Title: Beta-ketoacyl-[acyl-carrier-protein] synthase III 2 (fabHB), Bacillus subtilis

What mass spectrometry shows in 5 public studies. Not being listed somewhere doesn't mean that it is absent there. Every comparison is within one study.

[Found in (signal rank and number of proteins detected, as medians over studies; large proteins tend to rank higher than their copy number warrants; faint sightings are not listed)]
cultured cells [no. 600 of 1700 (4 studies, 280 to 1100)]

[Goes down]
3% ethanol (60 min) vs untreated, in stressosome deletion strain [Bacillus subtilis PY79 cells with clean deletion of rsbRA-rsbS and all other stressosome components]: 1.8x (n=3)
3% ethanol (60 min) vs untreated, in rsbRA/rsbS stop-codon strain [Bacillus subtilis PY79 cells with stop codons in rsbRA and rsbS and deletion of other stressosome components]: 2x (n=3)
60 min at 54 °C vs before heat shock, wild type [Bacillus subtilis cultures grown in LB medium at 37 °C]: 3.9x (n=3)
ymcA deletion vs wild type, before heat shock [Bacillus subtilis cultures grown in LB medium at 37 °C]: 3.9x (n=3)
20 h vs 8 h of biofilm growth [pellicle biofilm of Bacillus subtilis NCIB 3610]: 2.1x (n=3)